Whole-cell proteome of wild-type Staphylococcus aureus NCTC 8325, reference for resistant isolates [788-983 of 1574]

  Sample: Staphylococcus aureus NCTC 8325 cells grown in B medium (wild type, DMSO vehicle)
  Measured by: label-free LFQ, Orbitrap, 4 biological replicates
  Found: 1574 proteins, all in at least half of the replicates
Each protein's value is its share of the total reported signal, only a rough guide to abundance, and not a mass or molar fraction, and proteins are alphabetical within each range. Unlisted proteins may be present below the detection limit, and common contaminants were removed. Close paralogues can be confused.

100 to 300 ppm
gene	description
cvfC	Conserved virulence factor C
lysA	Diaminopimelate decarboxylase
mutS2	Endonuclease MutS2
rsmG	Ribosomal RNA small subunit methyltransferase G
SAOUHSC_00720	6-carboxy-5,6,7,8-tetrahydropterin synthase
SAOUHSC_00897	GP-PDE domain-containing protein
SAOUHSC_01268	Thiamine-binding protein domain-containing protein
SAOUHSC_01274	Glycerol uptake operon antiterminator regulatory protein
SAOUHSC_01354	Sodium:alanine symporter family protein, putative
SAOUHSC_01497	asparaginase
SAOUHSC_01692	ComE operon protein 2
SAOUHSC_02131	UPF0316 protein SAOUHSC_02131
SAOUHSC_02875	D-lactate dehydrogenase
sarZ	HTH-type transcriptional regulator SarZ

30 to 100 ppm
symbol	name
addB	ATP-dependent helicase/deoxyribonuclease subunit B
araB	Ribulokinase
arcC2	Carbamate kinase 2
cinA	Putative competence-damage inducible protein
coaW	Type II pantothenate kinase
dabA	Probable inorganic carbon transporter subunit DabA
dacA	Diadenylate cyclase
divIB	Cell division protein DivIB
dnaE	DNA polymerase III subunit alpha
dtd	D-aminoacyl-tRNA deacylase
emp	Extracellular matrix protein-binding protein emp
engB	Probable GTP-binding protein EngB
essB	Type VII secretion system protein EssB
essC	Type VII secretion system protein EssC
fmtA	Teichoic acid D-alanine hydrolase
fur	Ferric uptake regulation protein
hflX	GTPase HflX
hld	Delta-hemolysin
icaR	Biofilm operon icaADBC HTH-type negative transcriptional regulator IcaR
lacG	6-phospho-beta-galactosidase
lexA	LexA repressor
lip2	Lipase 2
mgt	Monofunctional glycosyltransferase
moaA	GTP 3',8-cyclase
moaC	Cyclic pyranopterin monophosphate synthase
moaD	Molybdopterin synthase sulfur carrier subunit
mprF	Phosphatidylglycerol lysyltransferase
murI	Glutamate racemase
nadK	NAD kinase
nfrA	NADPH-dependent oxidoreductase
nreC	Oxygen regulatory protein NreC
panC	Pantothenate synthetase
pdxT	Pyridoxal 5'-phosphate synthase subunit PdxT
priA	Primosomal protein N'
ptpA	Low molecular weight protein-tyrosine-phosphatase PtpA
purC	Phosphoribosylaminoimidazole-succinocarboxamide synthase
purK	N5-carboxyaminoimidazole ribonucleotide synthase
purQ	Phosphoribosylformylglycinamidine synthase subunit PurQ
pyrB	Aspartate carbamoyltransferase catalytic subunit
pyrE	Orotate phosphoribosyltransferase
queC	7-cyano-7-deazaguanine synthase
queF	NADPH-dependent 7-cyano-7-deazaguanine reductase
rbsD	D-ribose pyranase
recD2	ATP-dependent RecD-like DNA helicase
recX	Regulatory protein RecX
ribH	6,7-dimethyl-8-ribityllumazine synthase
rimP	Ribosome maturation factor RimP
rsmI	Ribosomal RNA small subunit methyltransferase I
SAOUHSC_00044	HTH lysR-type domain-containing protein
SAOUHSC_00160	MurR/RpiR family transcriptional regulator
SAOUHSC_00164	Sce7725 family protein
SAOUHSC_00198	Putative long chain fatty acid-CoA ligase VraA
SAOUHSC_00211	Inosine/uridine-preferring nucleoside hydrolase domain-containing protein
SAOUHSC_00291	PfkB family carbohydrate kinase family, putative
SAOUHSC_00296	ROK family protein
SAOUHSC_00309	3-beta hydroxysteroid dehydrogenase/isomerase domain-containing protein
SAOUHSC_00382	NAD(P)-binding domain-containing protein
SAOUHSC_00422	Trans-sulfuration enzyme family protein, putative
SAOUHSC_00426	Lipoprotein
SAOUHSC_00428	Uncharacterized protein
SAOUHSC_00429	MutT/nudix family protein, putative
SAOUHSC_00439	Trehalose operon repressor
SAOUHSC_00480	Nucleotide pyrophosphohydrolase
SAOUHSC_00483	S1 RNA binding domain protein
SAOUHSC_00491	2-amino-4-hydroxy-6-hydroxymethyldihydropteridine diphosphokinase
SAOUHSC_00508	TRAM domain-containing protein
SAOUHSC_00540	Deoxynucleoside kinase domain-containing protein
SAOUHSC_00547	Glycosyl transferase family 1 domain-containing protein
SAOUHSC_00579	phosphomevalonate kinase
SAOUHSC_00604	FMN-dependent NADPH-azoreductase
SAOUHSC_00615	Haloacid dehalogenase-like hydrolase, putative
SAOUHSC_00637	ABC transporter domain-containing protein
SAOUHSC_00638	Manganese transport regulator
SAOUHSC_00651	DUF2179 domain-containing protein
SAOUHSC_00688	Cytokinin riboside 5'-monophosphate phosphoribohydrolase
SAOUHSC_00699	Deoxyribodipyrimidine photolyase, putative
SAOUHSC_00707	Tagatose-6-phosphate kinase
SAOUHSC_00711	HlyC/CorC family transporter
SAOUHSC_00726	Carboxyltransferase domain-containing protein
SAOUHSC_00729	ABC transporter, ATP-binding protein
SAOUHSC_00738	Major facilitator superfamily (MFS) profile domain-containing protein
SAOUHSC_00763	YigZ family protein
SAOUHSC_00776	Excinuclease ABC, B subunit
SAOUHSC_00802	Carboxylesterase
SAOUHSC_00833	Nitroreductase domain-containing protein
SAOUHSC_00860	5-nucleotidase family protein
SAOUHSC_00874	Disulfide oxidoreductase
SAOUHSC_00917	YbhB/YbcL family Raf kinase inhibitor-like protein
SAOUHSC_00979	N-acetyltransferase domain-containing protein
SAOUHSC_00982	isochorismate synthase
SAOUHSC_00997	Uncharacterized protein SAOUHSC_00997
SAOUHSC_01031	Cytochrome d ubiquinol oxidase, subunit I, putative
SAOUHSC_01039	Lipoprotein
SAOUHSC_01074	Uncharacterized protein
SAOUHSC_01153	Pyridoxal phosphate homeostasis protein
SAOUHSC_01186	protein-serine/threonine phosphatase
SAOUHSC_01190	Thiamine diphosphokinase
SAOUHSC_01237	Isoprenyl transferase
SAOUHSC_01244	YlxR domain-containing protein
SAOUHSC_01258	DUF3388 domain-containing protein
SAOUHSC_01279	Hydrolase, alpha/beta fold family domain protein
SAOUHSC_01284	Aminotransferase class I/II-fold pyridoxal phosphate-dependent enzyme
SAOUHSC_01310	Cardiolipin synthase
SAOUHSC_01321	Threonine synthase
SAOUHSC_01348	Thioesterase domain-containing protein
SAOUHSC_01413	Uncharacterized protein SAOUHSC_01413
SAOUHSC_01475	N-acetyl-alpha-D-glucosaminyl L-malate synthase BshA
SAOUHSC_01480	Uncharacterized protein
SAOUHSC_01486	Heptaprenyl diphosphate syntase component II, putative
SAOUHSC_01488	Heptaprenyl pyrophosphate synthase subunit A
SAOUHSC_01592	Transcriptional regulator, Fur, putative
SAOUHSC_01614	Dihydrolipoyl dehydrogenase
SAOUHSC_01675	Iron transporter
SAOUHSC_01680	Ribosomal RNA small subunit methyltransferase E
SAOUHSC_01701	YqeG family HAD IIIA-type phosphatase
SAOUHSC_01710	Acetyl-CoA carboxylase, biotin carboxyl carrier protein, putative
SAOUHSC_01711	Carboxyltransferase domain-containing protein
SAOUHSC_01712	Carboxyltransferase domain-containing protein
SAOUHSC_01727	cysteine desulfurase
SAOUHSC_01735	THIF-type NAD/FAD binding fold domain-containing protein
SAOUHSC_01800	Two-component response regulator, putative
SAOUHSC_01836	PTS glucose transporter subunit IIBC
SAOUHSC_01859	UPF0354 protein SAOUHSC_01859
SAOUHSC_01872	NAD(P)/FAD-dependent oxidoreductase
SAOUHSC_01932	Type I restriction-modification enzyme, S subunit, EcoA family, putative
SAOUHSC_02009	ABC transporter domain-containing protein
SAOUHSC_02149	Uncharacterized protein
SAOUHSC_02151	Phenol-soluble modulin export ABC transporter permease subunit PmtD
SAOUHSC_02235	Repressor
SAOUHSC_02236	Conserved hypothetical phage protein
SAOUHSC_02259	CN hydrolase domain-containing protein
SAOUHSC_02265	Accessory gene regulator protein A
SAOUHSC_02274	ABC transporter, ATP-binding protein, putative
SAOUHSC_02279	Gcp-like domain-containing protein
SAOUHSC_02357	Threonylcarbamoyl-AMP synthase
SAOUHSC_02364	HTH hxlR-type domain-containing protein
SAOUHSC_02370	N-acetyltransferase domain-containing protein
SAOUHSC_02382	DUF393 domain-containing protein
SAOUHSC_02387	NAD(P)-binding domain-containing protein
SAOUHSC_02443	Alkaline shock response membrane anchor protein AmaP
SAOUHSC_02445	Zinc-type alcohol dehydrogenase-like protein
SAOUHSC_02519	N-acetyltransferase domain-containing protein
SAOUHSC_02523	DNA repair/chromosome segregation ATPase
SAOUHSC_02585	HTH deoR-type domain-containing protein
SAOUHSC_02594	HAD family hydrolase
SAOUHSC_02604	SDR family oxidoreductase
SAOUHSC_02620	DUF805 domain-containing protein
SAOUHSC_02626	Uncharacterized protein
SAOUHSC_02648	L-lactate permease
SAOUHSC_02649	CDP-glycerol glycerophosphotransferase family protein
SAOUHSC_02651	N-acetyltransferase domain-containing protein
SAOUHSC_02668	DUF3139 domain-containing protein
SAOUHSC_02683	Assimilatory nitrite reductase [NAD(P)H], small subunit, putative
SAOUHSC_02689	Activator of Hsp90 ATPase homologue 1/2-like C-terminal domain-containing protein
SAOUHSC_02723	Glycerate kinase, putative
SAOUHSC_02739	2-dehydropantoate 2-reductase
SAOUHSC_02744	Quaternary amine transport ATP-binding protein
SAOUHSC_02747	YdhG-like domain-containing protein
SAOUHSC_02755	Uncharacterized protein
SAOUHSC_02829	Putative NAD(P)H nitroreductase SAOUHSC_02829
SAOUHSC_02839	L-serine dehydratase
SAOUHSC_02866	SSD domain-containing protein
SAOUHSC_02895	NmrA-like domain-containing protein
SAOUHSC_02899	Amidohydrolase-related domain-containing protein
SAOUHSC_02947	Sulfite reductase
SAOUHSC_02961	HTH marR-type domain-containing protein
SAOUHSC_02979	N-acetylmuramoyl-L-alanine amidase domain-containing protein SAOUHSC_02979
SAOUHSC_03045	Cold shock protein CspA
SAOUHSC_03049	ParB-like N-terminal domain-containing protein
sbcC	Nuclease SbcCD subunit C
sfnaD	D-ornithine--citrate ligase
srtA	Sortase A
tdk	Thymidine kinase
thiM	Hydroxyethylthiazole kinase
trmB	tRNA (guanine-N(7)-)-methyltransferase
truB	tRNA pseudouridine synthase B
tsaD	tRNA N6-adenosine threonylcarbamoyltransferase
ugtP	Processive diacylglycerol beta-glucosyltransferase
walK	Sensor protein kinase WalK
ybeY	Endoribonuclease YbeY
yidC	Membrane protein insertase YidC
yqeK	Bis(5'-nucleosyl)-tetraphosphatase, symmetrical